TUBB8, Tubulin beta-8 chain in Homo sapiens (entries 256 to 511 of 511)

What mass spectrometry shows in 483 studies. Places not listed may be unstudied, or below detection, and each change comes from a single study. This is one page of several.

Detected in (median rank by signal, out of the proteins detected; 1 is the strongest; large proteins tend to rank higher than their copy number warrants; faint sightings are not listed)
SUIT-2.028 cells: rank 760 of 1700 (1 study)
chronic lymphocytic leukemia cells: rank 1000 of 3000 (1 study)
sperm: rank 940 of 2600 (3 studies, 430 to 1100)
hepatic progenitor cells: rank 1100 of 3400 (1 study)
middle temporal gyrus: rank 1100 of 3200 (1 study)
lens: rank 610 of 980 (1 study)
umbilical cord blood: rank 930 of 2200 (1 study)
sensorimotor cortex: rank 1100 of 3200 (1 study)
WM239A cells: rank 1700 of 7200 (1 study)
liver: rank 1400 of 4700 (9 studies, middle half 960 to 1800)
SCC13 cells: rank 1400 of 4400 (1 study)
prefrontal cortex: rank 790 of 1500 (1 study)
midbrain organoids: rank 1600 of 6300 (1 study)
seminal vesicle: rank 890 of 1800 (1 study)
skin-derived mast cells: rank 1400 of 4100 (1 study)
testis: rank 950 of 2000 (1 study)
PC-3 and PC-3M cells: rank 1100 of 2600 (1 study)
retinal pigment epithelium: rank 1800 of 7100 (1 study)
SeAx cells: rank 1300 of 3500 (1 study)
NCI-H929 cells: rank 2100 of 8500 (1 study)
GAMG cells: rank 2000 of 7400 (1 study)
cholangiocytes: rank 2100 of 7500 (1 study)
pheochromocytoma cells: rank 1400 of 3600 (1 study)
iPSC-derived retinal pigment epithelium: rank 2100 of 7600 (1 study)
glomerulus: rank 1000 of 1800 (1 study)
HT-1080 cells: rank 2000 of 6600 (2 studies, 630 to 3400)
Jurkat cells: rank 1900 of 5600 (5 studies, 95 to 3700)
22Rv1 cells: rank 2100 of 6300 (2 studies, 350 to 3800)
PC-3 cells: rank 2200 of 6900 (3 studies, 810 to 3800)
HEK293A cells: rank 1800 of 4400 (1 study)
bone marrow leukemic blasts: rank 1300 of 2200 (1 study)
Ramos cells: rank 2300 of 6800 (1 study)
colon mucosa: rank 1800 of 4200 (3 studies, 170 to 2100)
D283 Med cells: rank 2800 of 9600 (1 study)
pelvis: rank 2100 of 5400 (1 study)
colon: rank 1500 of 2500 (2 studies, 1000 to 1900)
HLE-B3 cells: rank 2000 of 4600 (1 study)
medulloblastoma: rank 2500 of 7200 (1 study)
OV81.2 cells: rank 2500 of 7200 (1 study)
293T cells: rank 2200 of 5400 (2 studies, 250 to 4200)
HUVEC: rank 2500 of 6400 (2 studies, 390 to 4500)
HepG2 cells: rank 2600 of 7200 (7 studies, 350 to 5400)
OCI-Ly1 cells: rank 2800 of 7900 (1 study)
SH-SY5Y cells: rank 2600 of 7000 (5 studies, 140 to 5400)
pancreatic tumor epithelium: rank 1800 of 3200 (1 study)
left atrial appendage: rank 1500 of 2200 (1 study)
gastric cancer cell lines: rank 2800 of 7500 (1 study)
OVCAR-3 cells: rank 3000 of 8700 (2 studies, 3000 to 3100)
embryonic stem cells: rank 2900 of 7200 (1 study)
GP2d cells: rank 2700 of 6200 (1 study)
MOLT-4 cells: rank 2800 of 6100 (1 study)
glomeruli: rank 2200 of 3800 (2 studies, 1000 to 3400)
cartilage chondrocytes: rank 2000 of 3100 (1 study)
nasal epithelium ALI culture: rank 2400 of 4300 (1 study)
hippocampus: rank 2400 of 4100 (2 studies, 1900 to 2900)
bone marrow stromal stem cells: rank 2300 of 3700 (1 study)
Huh7 cells (Homo sapiens with Severe acute respiratory syndrome coronavirus 2): rank 2900 of 5900 (2 studies, 700 to 5200)
KM12 cells: rank 3200 of 6700 (1 study)
Ishikawa cells: rank 3200 of 6800 (1 study)
nasal epithelium ALI culture (Homo sapiens with Severe acute respiratory syndrome coronavirus 2): rank 2600 of 4300 (1 study)
cardiac endothelial cells: rank 3700 of 8400 (1 study)
carotid atherosclerotic plaque: rank 2700 of 4400 (1 study)
OV231 cells: rank 3500 of 7200 (1 study)
kidney tubulointerstitium: rank 3400 of 6800 (1 study)
BJ-5ta cells: rank 3400 of 6400 (1 study)
KM12L4a cells: rank 3300 of 5600 (1 study)
vertebra bone marrow: rank 3300 of 5400 (1 study)
heart left ventricle: rank 3200 of 5300 (2 studies, 1100 to 5300)
MV4-11 cells: rank 3900 of 7400 (1 study)
glioma stem cells: rank 3800 of 6800 (2 studies, 2300 to 5300)
blood outgrowth endothelial cells: rank 4200 of 8300 (1 study)
K562 cells: rank 3700 of 6300 (4 studies, 2200 to 5800)
cortical organoids: rank 3400 of 4900 (1 study)
aortic endothelial cells: rank 4600 of 8600 (1 study)
white matter: rank 4100 of 6900 (1 study)
pelvis bone marrow: rank 3700 of 5500 (1 study)
Merkel cell carcinoma xenograft tumor (Homo sapiens with Mus musculus): rank 5200 of 11000 (1 study)
liver endothelial cells: rank 4700 of 8400 (1 study)
lung endothelial cells: rank 4700 of 8500 (1 study)
iPSC-derived endothelial cells: rank 4200 of 6700 (1 study)
brain endothelial cells: rank 4800 of 8500 (1 study)
iPSC-derived dopaminergic neurons: rank 4900 of 8800 (1 study)
293T cells (Homo sapiens with Severe acute respiratory syndrome coronavirus 2): rank 4600 of 7600 (1 study)
kidney endothelial cells: rank 5100 of 8500 (1 study)
colon organoids: rank 4900 of 7400 (1 study)
1BR3-hTERT cells: rank 5100 of 7400 (1 study)
SNU-C5 cells (Homo sapiens with Escherichia coli): rank 5700 of 9100 (1 study)
PSN1 cells: rank 6000 of 8900 (1 study)
SK-MEL-28 cells: rank 7100 of 11000 (1 study)

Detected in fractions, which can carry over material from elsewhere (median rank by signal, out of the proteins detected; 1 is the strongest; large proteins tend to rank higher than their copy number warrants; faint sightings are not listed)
16HBE14o- cells, microvesicles: rank 16 of 3800 (1 study)
brain, extracellular matrix: rank 14 of 1200 (1 study)
16HBE14o- cells, microvesicles (Homo sapiens with Mycobacteroides abscessus): rank 31 of 4500 (1 study)
HEK293 cells, soluble fraction: rank 52 of 4300 (1 study)
NCCIT cells, membranes: rank 48 of 3400 (1 study)
cerebral cortex, insoluble fraction: rank 57 of 1200 (1 study)
Jurkat cells, extracellular vesicles: rank 69 of 1600 (1 study)
EBV B lymphoblastoid cells, cell surface: rank 95 of 2700 (1 study)
neuroblastoma xenograft, plasma membrane: rank 120 of 4300 (1 study)
REH cells, cell surface: rank 94 of 2300 (1 study)
MCF10A cells, extracellular vesicles: rank 94 of 2100 (1 study)
frontal cortex, sarkosyl-insoluble fraction: rank 120 of 2100 (1 study)
MDA-MB-231 cells, extracellular vesicles: rank 120 of 1900 (3 studies, 64 to 140)
NB-EBC1 cells, plasma membrane: rank 210 of 5000 (1 study)
apoptotic bodies, extracellular vesicles: rank 140 of 2200 (1 study)
Jurkat cells, SMA-resistant membranes: rank 120 of 1500 (1 study)
spinal cord, insoluble fraction: rank 87 of 690 (1 study)
HEK293T cells, FUS droplets: rank 160 of 2400 (1 study)
RS4;11 cells, cell surface: rank 170 of 2600 (1 study)
HIPEC cells, extracellular vesicles (Homo sapiens with Human betaherpesvirus 5): rank 160 of 2300 (1 study)
MDS-L cells, nucleus: rank 170 of 2400 (1 study)
lung scaffold, decellularized extracellular matrix: rank 76 of 480 (1 study)
U2OS cells, SDS-insoluble fraction: rank 120 of 1000 (1 study)
H69AR cells, membranes: rank 110 of 830 (1 study)
NGP cells, plasma membrane: rank 280 of 5500 (1 study)
virions (Human betaherpesvirus 5 with Homo sapiens): rank 210 of 2800 (1 study)
cancer-associated myofibroblasts, culture medium: rank 130 of 1000 (1 study)
HIPEC cells, extracellular vesicles: rank 190 of 2200 (1 study)
tumoroids, culture medium: rank 110 of 760 (1 study)
aorta, anion exchange late peak: rank 140 of 1200 (1 study)
breast adipose tissue, extracellular vesicles: rank 200 of 2300 (1 study)
seminal plasma, extracellular vesicles: rank 200 of 2200 (1 study)
BJ fibroblasts, protein aggregates: rank 170 of 1500 (1 study)
NBL-S cells, plasma membrane: rank 300 of 4800 (1 study)
bone marrow, extracellular vesicles: rank 140 of 950 (1 study)
placental mesenchymal stromal cells, extracellular vesicles: rank 150 of 880 (1 study)
Huh7 cells, polysomes (Homo sapiens with Dengue virus): rank 150 of 880 (1 study)
U2OS cells, microtubule-enriched residue: rank 280 of 2800 (1 study)
SH-SY5Y cells, plasma membrane: rank 360 of 4600 (1 study)
MRC-5 cells, membranes: rank 160 of 870 (1 study)
Huh7 cells, polysomes: rank 180 of 990 (1 study)
cerebral organoids, extracellular vesicles: rank 200 of 1300 (1 study)
frontal cortex, high-speed pellet: rank 190 of 1100 (1 study)
aorta, anion exchange early peak: rank 200 of 1200 (1 study)
iPSC-derived astrocytes, extracellular vesicles (Homo sapiens with JC polyomavirus): rank 360 of 3600 (1 study)
iPSC-derived astrocytes, extracellular vesicles: rank 370 of 3600 (1 study)
HEK293 cells, cytosol: rank 360 of 3500 (1 study)
Huh7 cells, polysomes (Homo sapiens with Zika virus): rank 190 of 960 (1 study)
KOPN-8 cells, cell surface: rank 280 of 2100 (1 study)
HEK293 cells, extracellular vesicles: rank 170 of 770 (1 study)
HCT116 cells, culture medium: rank 310 of 2500 (1 study)
OE21 cells, culture medium: rank 220 of 1200 (1 study)
aorta, whole extract: rank 230 of 1200 (1 study)
NLF cells, plasma membrane: rank 430 of 4300 (1 study)
Huh7 cells, polysomes (Homo sapiens with Poliovirus): rank 210 of 990 (1 study)
IMR-5 cells, plasma membrane: rank 450 of 4500 (1 study)
HL-60 cells, SMA-resistant membranes: rank 260 of 1400 (1 study)
Caco-2 cells, culture medium: rank 330 of 2100 (2 studies, 53 to 600)
BEL-1 cells, cell surface: rank 350 of 2300 (1 study)
SH-SY5Y cells, cell surface: rank 370 of 2300 (1 study)
HEK293 cells, mitochondria: rank 420 of 2900 (2 studies, 370 to 460)
U2OS cells, nucleus: rank 320 of 1600 (1 study)
glioblastoma cells, culture medium: rank 390 of 2400 (1 study)
pancreatic stellate cells, culture medium: rank 370 of 2100 (1 study)
Kelly cells, plasma membrane: rank 500 of 3400 (1 study)
SK-N-BE(2)-C cells, plasma membrane: rank 620 of 4900 (1 study)
KBM-7 cells, chromatin: rank 540 of 3200 (1 study)
brain microvascular endothelial cells, extracellular vesicles (Homo sapiens with Escherichia coli): rank 330 of 1200 (1 study)
MIA PaCa-2 cells, culture medium: rank 500 of 2500 (1 study)
circulating angiogenic cells, culture medium: rank 330 of 1100 (1 study)
SK-N-AS cells, plasma membrane: rank 670 of 4400 (1 study)
HUVEC, culture medium: rank 640 of 3100 (1 study)
HAP1 cells, mitochondria: rank 610 of 2700 (1 study)
HEK293T cells, mitochondria: rank 650 of 2700 (1 study)
SEM cells, cell surface: rank 680 of 2400 (1 study)
HEK293 cells, nucleoplasm: rank 910 of 3400 (1 study)

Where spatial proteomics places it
cytosol: Flp-In 293 cells, HEK293 cells, HaCaT cells

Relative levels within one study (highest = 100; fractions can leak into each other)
REH cells cell surface 100, EBV B lymphoblastoid cells cell surface 76, RS4;11 cells cell surface 30, KOPN-8 cells cell surface 14, down to TOM-1 cells cell surface 4
vertebra 100, skull 52, pelvis 45
SW1990 cells 100, HPAC cells 45, PANC-1 cells 28, AsPC-1 cells 27, down to Panc 10.05 cells 6
PANC-1 cells 100, PANC-1 and stellate cell co-culture 79
PANC-1 and stellate cell co-culture 100, PANC-1 cells 70
fractions of aorta: anion exchange late peak 100, anion exchange early peak 82, whole extract 44
fractions of aorta: anion exchange late peak 100, whole extract 96, heparin cation exchange peak 38

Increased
primary human brain astrocytes cultured from healthy cortical tissue; SARS-CoV-2 infection vs mock: 1.4× (n=3)
human Calu-3 lung adenocarcinoma cells; ancestral SARS-CoV-2 (3 days) vs not infected: 2.8× (n=3)
human Calu-3 lung adenocarcinoma cells; alpha variant SARS-CoV-2 (3 days) vs not infected: 1.6× (n=3)
human Calu-3 lung adenocarcinoma cells; ancestral SARS-CoV-2 (7 days) vs not infected: 1.4× (n=3)
human neocortex-derived neuroepithelial stem cell cultures; 30 days of differentiation vs undifferentiated stem cells: 1.8× (n=3)
human neocortex-derived neuroepithelial stem cell cultures; 60 days of differentiation vs undifferentiated stem cells: 2.4× (n=3)
human neocortex-derived neuroepithelial stem cell cultures; 90 days of differentiation vs undifferentiated stem cells: 2.2× (n=3)
human neocortex-derived neuroepithelial stem cell cultures; 120 days of differentiation vs undifferentiated stem cells: 2.8× (n=2)
human EW-22 Ewing sarcoma cells with doxycycline-inducible EWSR1-FLI1 shRNA; doxycycline-induced EWSR1-FLI1 knockdown vs untreated: 1.7× (n=3)
human HEK293T cells; abasic-modified miR-34a vs negative control siRNA: 2.4× (n=5)
hepatic progenitor cells (day 9 of differentiation) derived from human embryonic stem cells; HNF4A DNA-binding domain deletion vs wild type, at day 9: 1.9× (n=4)
human iPSC-derived NGN2-induced glial-free excitatory neurons (igNeurons) differentiated from iPSCs; 9 days of differentiation vs undifferentiated iPSCs: 5.1× (n=3)
human iPSC-derived NGN2-induced glial-free excitatory neurons (igNeurons) differentiated from iPSCs; day 40 neurons vs undifferentiated iPSCs: 8.9× (n=3)
human induced pluripotent stem cells 201B7 vs human dermal fibroblasts HDF1388 in culture; iPSC 201B7 vs parental dermal fibroblasts: quantified only in iPSC (n=3)
human KOLF2.1J iPSCs differentiated into neurons in culture; day 3 of neuronal differentiation vs undifferentiated iPSCs: 2.6× (n=5)
human KOLF2.1J iPSCs differentiated into neurons in culture; day 7 of neuronal differentiation vs undifferentiated iPSCs: 8.3× (n=5)
human KOLF2.1J iPSCs differentiated into neurons in culture; day 10 of neuronal differentiation vs undifferentiated iPSCs: 5.4× (n=5)
human KOLF2.1J iPSCs differentiated into neurons in culture; day 14 of neuronal differentiation vs undifferentiated iPSCs: 13× (n=5); this study has 2 more such comparisons
left ventricular myocardium of human hearts; HFrEF without right ventricular dysfunction vs non-failing donor hearts: 3.1× (n=10)
left ventricular myocardium of human hearts; HFrEF with right ventricular dysfunction vs non-failing donor hearts: 3.7× (n=10)
WHO grade I meningioma tumour tissue from patients; formalin-fixed paraffin-embedded vs fresh frozen preservation: 1.9× (n=8)
human MOLM-14 acute myeloid leukemia cells; 100 nM crenolanib vs DMSO control: 1.5× (n=3)
3D neural stem cell spheroids derived from human SBAD2 iPSCs by neural induction vs human SBAD2 induced pluripotent stem cells; day 21 neural stem cells vs day 0 iPSCs: 2.3× (n=5)
human induced pluripotent stem cell-derived retinal pigment epithelium monolayers; 48 h after enzymatic dissociation vs undissociated monolayer: 1.4× (n=3)
right ventricular myocardium of human hearts; HFrEF without right ventricular dysfunction vs non-failing donor hearts: 2.9× (n=10)
right ventricular myocardium of human hearts; HFrEF with right ventricular dysfunction vs non-failing donor hearts: 3.4× (n=10)
tissue-engineered human veins; reconditioning with whole blood vs decellularized: 2.5× (n=15)

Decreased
human 1BR3-hTERT immortalized fibroblasts; 6 Gy irradiation (48 h) vs untreated, in PBRM1 knockout cells: 1.4× (n=2)
cultured human cells; STM METTL3 inhibitor vs DMSO: 1.3× (n=4)
human HCT116 colorectal cancer cells; CSC-enriched spheroids in serum-free 3D culture vs adherent parental cells in serum-containing medium: 3.6× (n=3)
3D spheroids of primary human hepatocytes; serum-free substitute vs fetal bovine serum at seeding, 1 week culture: 1.5× (n=4)
polysomes isolated from human Huh7 cells; poliovirus (4 h) vs mock: 2.1× (n=3)
human Ff-I01 iPSCs differentiated into hepatocyte-like cells in 2D culture; day 4 of differentiation vs day 0 iPSCs: 1.9× (n=2)
human Ff-I01 iPSCs differentiated into hepatocyte-like cells in 2D culture; day 7 of differentiation vs day 0 iPSCs: 2.8× (n=3)
human Ff-I01 iPSCs differentiated into hepatocyte-like cells in 2D culture; day 9 of differentiation vs day 0 iPSCs: 2.3× (n=3)
human Ff-I01 iPSCs differentiated into hepatocyte-like cells in 2D culture; day 11 of differentiation vs day 0 iPSCs: 2× (n=3); this study has 3 more such comparisons
human LM3 hepatocellular carcinoma cells; MALAT1 knockdown vs negative control: 1.9× (n=3)
human MDA-MB-231 breast cancer cells; BMH-21 (18 h) vs untreated: 1.9× (n=5)
human NCI-H929 multiple myeloma cells; KANSL2 overexpression vs empty-vector control: 2.1× (n=4)
in vitro differentiated human SGBS adipocytes; rosiglitazone vs DMSO (8 days): 1.9× (n=3)
patient-derived SU-DIPGXIII diffuse midline glioma cells; FB23-2 (8 µM, 24 h) vs DMSO: 1.6× (n=3)
human UM-Chor1 chordoma cells expressing Cas9; TBXT-inhibiting DARPin D4 vs control DARPin E3_5, both with non-targeting sgRNA: 1.6× (n=3)
urothelial bladder cancer tissue from patients; stage T2-T3 grade 3 vs stage Ta grade 1 tumours: 1.7× (n=6)
human WaGa Merkel cell carcinoma cells; TA shRNA knockdown vs no knockdown, both with doxycycline for 9 days: 2.4× (n=3)

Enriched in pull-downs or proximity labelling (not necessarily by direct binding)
RNA pull-downs from nuclear extract of human cultured cells; modified AMANZI A RNA pull-down vs sense control RNA pull-down: 2.5× (n=3)
Sid-bait resin pull-downs from human cultured cells; Sid bait pull-down vs resin without bait, monensin-treated cells: 12× (n=3)
lncRNA RAP-MS pull-downs from human foreskin fibroblasts lytically infected with HCMV Toledo; RNA1.2 sense probe vs antisense probe: quantified only in RNA1.2 sense (n=2)
streptavidin pull-downs of biotinylated proteins from human HAP1 cells; TurboID-PARP7 pull-down vs parental cells without TurboID: 24× (n=3)
immunoprecipitates from parental human HCT116 cells; HUWE1 pull-down vs IgG control, parental cells: quantified only in Parental HUWE1 IP (n=3)
Strep-Tactin pull-downs from human HEK293 Flp-In T-REx cells stably expressing Strep-HA tagged bait proteins; PP1alpha pull-down vs GFP alone: quantified only in PP1alpha bait (n=3)
anti-FLAG pull-downs from human HEK293 cells stably expressing Gαq with doxycycline-inducible FLAG-RhoA; FLAG-RhoA induced with doxycycline vs no doxycycline: 2.9× (n=3)
anti-FLAG pull-downs from human HEK293 cells; wild-type PKA C alpha pull-down vs negative control: 2.1× (n=2)
anti-FLAG pull-downs from human HEK293 cells; PKA C alpha W197R pull-down vs negative control: 2.3× (n=2)
anti-FLAG pull-downs from human HEK293T cells; PPP1CA-FLAG pull-down (non-targeting siRNA) vs empty FLAG vector: quantified only in PPP1CA siCTRL (n=3)
anti-FLAG pull-downs from human HEK293T cells; PPP1CA-FLAG pull-down (URI1 siRNA) vs empty FLAG vector: quantified only in PPP1CA siURI1 (n=3)
Strep-Tactin pull-downs from human HEK293T cell lysate; ubiquitin pull-down vs empty beads: 3.7× (n=3)
Strep-Tactin pull-downs from human HEK293T whole cell extract; Strep-tagged ubiquitin pull-down vs empty beads: 8.4× (n=3)
human 293T cells expressing APEX2 alone or APEX2-tagged ER exit site components; APEX2-SEC12 vs APEX2 alone, in parental cells: quantified only in PAR SEC12 (n=4)
human 293T cells expressing APEX2 alone or APEX2-tagged ER exit site components; APEX2-SEC13 vs APEX2 alone, in parental cells: quantified only in PAR SEC13 (n=4)
human 293T cells expressing APEX2 alone or APEX2-tagged ER exit site components; APEX2-SEC23B vs APEX2 alone, in parental cells: quantified only in PAR SEC23B (n=4)
human 293T cells expressing APEX2 alone or APEX2-tagged ER exit site components; APEX2-SEC24A vs APEX2 alone, in parental cells: quantified only in PAR SEC24A (n=4)
anti-EGFP pull-downs from human HEK293T cells; EGFP-SEPT6 with RID-CA pull-down vs empty vector control: 3.8× (n=3)
anti-EGFP pull-downs from human HEK293T cells; EGFP-SEPT6 with RID-WT pull-down vs empty vector control: 2.3× (n=3)
anti-FLAG pull-downs from human HEK293T cells; RPS18-9xFLAG pull-down vs parental HEK293T pull-down: 2.2× (n=4)
anti-FLAG pull-downs from human HEK293T cells expressing dCas9 and a CXCR4-targeting gRNA; MCP-HSF1-BEL1 pull-down vs unfused MCP pull-down: 4.6× (n=4)
anti-HA pull-downs from human HepG2-NTCP cells transfected with empty vector or HA-tagged hepatitis B virus core protein; HBc-HA pull-down vs empty vector control pull-down: 2.2× (n=3)
anti-FLAG pull-downs from human Huh7 cells; ATG7(2) pull-down vs empty vector pull-down: 3.6× (n=3)
anti-GFP pull-downs from nuclear extracts of human K562 cells; GFP-LSD1 pull-down vs control pull-down: 2.5× (n=3)
anti-FLAG pull-downs from human MDA-MB-231 cells; Flag-UBL3 pull-down vs Flag empty vector: 7.2× (n=3)
anti-FLAG pull-downs from human MDA-MB-231 cells; Flag-UBL3 pull-down vs Flag-UBL3 C113/114A mutant pull-down: 11× (n=3)
biotin-azide Neutravidin pull-downs of photo-crosslinked probe-labelled proteins from human SJSA-1 cells; OP-1 probe (10 µM) vs null probe (20 µM): 2.5× (n=4)
biotin-azide Neutravidin pull-downs of photo-crosslinked probe-labelled proteins from human SJSA-1 cells; PP-2 probe (5 µM) vs null probe (20 µM): 2.4× (n=4)
anti-Strep pull-downs from KSHV-infected human TREx-BCBL1-RTA cells expressing strep-tagged proteins; vIRF1 AAA mutant pull-down vs GFP pull-down: quantified only in vIRF1 AAA (n=2)

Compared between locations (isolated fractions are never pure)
Homo sapiens; embryonal carcinoma cells vs foreskin fibroblasts: 1.9× lower (n=3)
guanidine-HCl extracts of thoracic aortic aneurysm tissue from patients; anion exchange late peak vs protein extract: 2.1× higher (n=3)
Homo sapiens cultured cells; nucleus vs cytoplasm in mock-infected cells: quantified only in mock cytoplasm (n=4)
Homo sapiens; hiPS cells vs HEK293 cells, both carrying inducible KRAB-dCas9: 4.9× higher (n=3)
Homo sapiens iPSC-derived cortical neurons; neurites vs somata, wild-type ZNF804A: 3.1× higher (n=5)
Homo sapiens; SCC-25 cells vs HSC-6 cells: 2.3× lower (n=3)
Homo sapiens; skull vs vertebra: 1.9× lower (n=15)
human SW480 colorectal cancer cells; small extracellular vesicles vs cell lysate: 2.2× lower (n=3)
human SW480 colorectal cancer cells; large extracellular vesicles vs cell lysate: 2.2× lower (n=3)
human SW620 colorectal cancer cells; small extracellular vesicles vs cell lysate: 2× lower (n=3)